## Bos taurus NDUFB4 – NADH dehydrogenase [ubiquinone] 1 beta subcomplex subunit 4

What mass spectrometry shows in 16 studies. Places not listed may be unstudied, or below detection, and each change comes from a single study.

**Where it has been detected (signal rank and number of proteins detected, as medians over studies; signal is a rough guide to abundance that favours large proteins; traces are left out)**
  sperm: #440 of 1700 (3 studies, 360 to 640)
  granulosa cells: #930 of 4100 (1 study)
  longissimus thoracis muscle: #390 of 600 (1 study)
  cerebral cortex: #690 of 1200 (1 study)
  kidney: #1600 of 5200 (1 study)
  cumulus cells: #1000 of 2100 (1 study)
  soft palate epithelial cells (Bos taurus with Foot-and-mouth disease virus): #1200 of 2400 (1 study)
  8-12 cell embryo: #1000 of 1600 (1 study)
  testis: #1800 of 4400 (1 study)
  4-6 cell embryo: #1100 of 1600 (1 study)
  embryo: #1200 of 1700 (1 study)
  blastocyst: #1300 of 2000 (1 study)
  anterior pituitary: #2000 of 3800 (1 study)
  arcuate nucleus: #3000 of 4300 (1 study)

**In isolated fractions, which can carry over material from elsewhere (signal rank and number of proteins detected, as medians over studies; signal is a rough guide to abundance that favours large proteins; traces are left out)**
  heart, mitochondria: #35 of 3500 (1 study)
  rod outer segments, membranes: #510 of 2900 (1 study)